Title: Vitis vinifera PB1 domain-containing protein (VIT_18s0001g08010)

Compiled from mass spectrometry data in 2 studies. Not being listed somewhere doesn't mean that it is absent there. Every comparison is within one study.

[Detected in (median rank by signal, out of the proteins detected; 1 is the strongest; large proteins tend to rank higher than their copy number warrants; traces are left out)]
- leaf petiole (Vitis vinifera with Grapevine red blotch virus) [no. 800 of 4000 (1 study)]
- leaf petiole [no. 1000 of 3900 (1 study)]
- leaf [no. 1400 of 2300 (1 study)]
- young leaf (Vitis vinifera with Grapevine red blotch virus) [no. 1600 of 2400 (1 study)]
- young leaf [no. 1600 of 2400 (1 study)]

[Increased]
- berry mesocarp of Niagara Rosada grapevine | veraison vs pre-veraison | 1.7-fold (n=3)
- berry mesocarp of Niagara Rosada grapevine | post-veraison vs pre-veraison | 1.6-fold (n=3)